Title: DHX38, RNA helicase in Gallus gallus

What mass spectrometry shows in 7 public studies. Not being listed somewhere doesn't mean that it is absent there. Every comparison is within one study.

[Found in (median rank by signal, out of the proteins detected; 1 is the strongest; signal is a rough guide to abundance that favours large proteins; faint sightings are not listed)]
midbrain; rank 710 of 5800 (1 study)
DT40 cells; rank 1400 of 5100 (2 studies, 1100 to 1700)
bursa of Fabricius (Gallus gallus with Reticuloendotheliosis virus); rank 2000 of 5600 (1 study)
chondrogenic micromass culture; rank 2400 of 5900 (1 study)
liver; rank 3400 of 5300 (1 study)

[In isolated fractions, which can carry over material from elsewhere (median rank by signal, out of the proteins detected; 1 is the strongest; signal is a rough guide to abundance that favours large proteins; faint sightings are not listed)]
DT40 cells, chromatin; rank 410 of 4200 (1 study)

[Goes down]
chondrogenic micromass cultures from chicken embryonic limb bud chondroprogenitor cells | day 15 vs day 1 of chondrogenic culture | 2.5× (n=3)
chondrogenic micromass cultures from chicken embryonic limb bud chondroprogenitor cells | day 6 vs day 1 of chondrogenic culture | 2.3× (n=3)

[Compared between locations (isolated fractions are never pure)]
Gallus gallus embryo cells | migrasomes (collagen) vs cell body | 1.9× lower (n=3)
Gallus gallus embryo cells | migrasomes (trypsin) vs cell body | 1.7× lower (n=2)